# Drosophila melanogaster ttk – Protein tramtrack, beta isoform

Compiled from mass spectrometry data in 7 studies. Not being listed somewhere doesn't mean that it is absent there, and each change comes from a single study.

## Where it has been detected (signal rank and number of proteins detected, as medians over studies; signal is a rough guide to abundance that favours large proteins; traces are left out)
• S2R+ cells	#2800 of 4200 (1 study)

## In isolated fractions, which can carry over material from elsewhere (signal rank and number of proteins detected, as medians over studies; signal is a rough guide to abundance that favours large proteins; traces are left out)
• embryo, nuclear matrix	#160 of 1300 (1 study)
• L2-4 cells, final pellet	#910 of 3300 (1 study)

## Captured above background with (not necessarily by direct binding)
• DNA pull-downs of in vitro assembled chromatin from Drosophila melanogaster embryo extract incubated with adult head nuclear extract; meta-loop anchor L34_A39 DNA vs control DNA pull-down: 5.3× (n=3)
• DNA pull-downs of in vitro assembled chromatin from Drosophila melanogaster embryo extract incubated with adult head nuclear extract; meta-loop anchor L34_A42 DNA vs control DNA pull-down: 9.2× (n=3)
• DNA pull-downs of in vitro assembled chromatin from Drosophila melanogaster embryo extract incubated with adult head nuclear extract; meta-loop anchor L24_A28 DNA vs control DNA pull-down: 3.4× (n=3)
• DNA pull-downs of in vitro assembled chromatin from Drosophila melanogaster embryo extract incubated with adult head nuclear extract; meta-loop anchor L24_A32 DNA vs control DNA pull-down: 5× (n=3)
• anti-dCoREST pull-downs from nuclear extracts of Drosophila melanogaster S2 cells; anti-dCoREST pull-down vs IgG control: 3.2× (n=4)
• nuclear extracts of Drosophila S2 cells; hangover-FLAG anti-FLAG IP vs untagged control anti-FLAG IP: 61× (n=3)
• nuclear extracts of Drosophila S2 cells; hangover-GFP anti-GFP IP vs untagged control anti-GFP IP: 75× (n=3)

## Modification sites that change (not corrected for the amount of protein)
• K457 SUMOylation (diGly remnant on lysine) (A0A0B4JD39): ovaries of adult Drosophila melanogaster, Ni-affinity purified and K-GG enriched; 6xHis-SUMO-TR pull-down vs wild-type control pull-down: 5.4× higher (n=3)